Title: A0A0K8RLA6 (putative actin depolymerizing factor), Ixodes ricinus

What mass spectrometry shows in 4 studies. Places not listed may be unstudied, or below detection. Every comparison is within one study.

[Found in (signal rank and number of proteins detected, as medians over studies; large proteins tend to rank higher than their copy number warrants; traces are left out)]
hemocytes: rank 120 of 220 (1 study)
midgut: rank 260 of 800 (3 studies, 250 to 360)

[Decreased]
1 day of feeding vs unfed — midgut of adult female Ixodes ricinus ticks — 1.9× (n=3)
3 days of feeding vs unfed — midgut of adult female Ixodes ricinus ticks — 2× (n=3)
4 days after detachment vs unfed — midgut of adult female Ixodes ricinus ticks — 5.4× (n=3)
6 days after detachment vs unfed — midgut of adult female Ixodes ricinus ticks — 5.8× (n=3)